# Free fatty acids and bile acids measured by targeted LC-MS/MS in serum of healthy Chinese adults

Fasting serum from healthy adults in northern China, the controls of a type 2 diabetes cohort, was analysed with a reversed-phase triple-quadrupole method targeting free fatty acids and bile acids. Bile acids occur in serum as free forms and as glycine or taurine conjugates, some of them sulfated.

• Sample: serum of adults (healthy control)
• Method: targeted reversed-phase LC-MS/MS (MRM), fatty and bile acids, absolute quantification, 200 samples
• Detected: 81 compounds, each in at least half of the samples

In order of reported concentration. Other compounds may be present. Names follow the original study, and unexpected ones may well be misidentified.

• Oleic acid
• FA 16:0
• Linoleic acid
• Docosahexaenoic acid
• Alpha-linolenic acid
• Arachidonic acid
• FA 20:3
• FA 14:0
• FA 20:2
• FA 18:1
• FA 17:0
• FA 22:3
• Gamma-linolenic acid
• Eicosapentaenoic acid
• FA 18:2
• Adrenic acid
• FA 15:0
• Glycochenodeoxycholic acid
• FA 14:1
• FA 12:0
• FA 10:1
• Glycolithocholic acid 3-sulfate
• FA 16:0;O
• Chenodeoxycholic acid
• FA 21:0
• FA 10:0
• FA 19:1
• FA 12:1
• Nervonic acid
• FA 20:0
• FA 10:0;O
• FA 20:1
• Glycodeoxycholic acid
• FA 24:0
• Glycocholic acid
• FA 23:0
• beta-Ursodeoxycholic acid
• FA 22:0
• Erucic acid
• Murideoxycholic acid
• FA 13:0
• Cholic acid
• Glycodeoxycholic acid 3-sulfate
• FA 12:0;O2
• Glycochenodeoxycholic acid 3-sulfate
• FA 18:4
• FA 19:0
• Glycoursodeoxycholic acid
• Isochenodeoxycholic acid
• Mead acid
• Taurolithocholic acid 3-sulfate
• Taurochenodeoxycholic acid
• FA 14:0;O
• 3-Epideoxycholic acid
• Ursodeoxycholic acid
• FA 12:0;O
• Norursodeoxycholic acid
• Taurocholic acid
• Phytanic acid
• FA 11:0
• Hyocholic acid
• Taurodeoxycholic acid 3-sulfate
• Taurodeoxycholic acid
• Lithocholic acid
• Chenodeoxycholic acid 3-sulfate
• Glycohyocholic acid
• Taurochenodeoxycholic acid 3-sulfate
• 7-Oxolithocholic acid
• 3-Oxodeoxycholic acid
• Taurolithocholic acid
• 3-Oxochenodeoxycholic acid
• Allolithocholic acid
• Lithocholic acid 3-sulfate
• Docosapentaenoic acid
• Glycolithocholic acid
• Deoxycholic acid 3-sulfate
• Glycocholic acid 3-sulfate
• Tauroursodeoxycholic acid 3-sulfate
• Tauroursodeoxycholic acid
• Tauro-alpha-muricholic acid
• Isolithocholic acid

Oleic, palmitic and linoleic acids lead the list, as expected for circulating free fatty acids. Glycine-conjugated bile acids, led by glycochenodeoxycholic acid, outrank their taurine-conjugated counterparts, which is typical of human serum.